# ELO2 Fatty acid elongase 2, Trypanosoma brucei

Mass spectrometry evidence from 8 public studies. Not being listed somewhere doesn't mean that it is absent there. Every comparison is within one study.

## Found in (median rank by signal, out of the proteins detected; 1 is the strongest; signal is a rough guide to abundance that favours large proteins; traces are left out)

cultured cells	no. 790 of 3500 (5 studies, 510 to 1200)
bloodstream-form parasites (Trypanosoma brucei brucei with Mus musculus)	no. 1700 of 5300 (1 study)

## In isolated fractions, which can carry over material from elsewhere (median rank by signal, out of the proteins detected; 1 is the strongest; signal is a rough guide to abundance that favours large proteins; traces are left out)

cultured cells, mitochondria-enriched fraction	no. 470 of 3000 (2 studies, 360 to 580)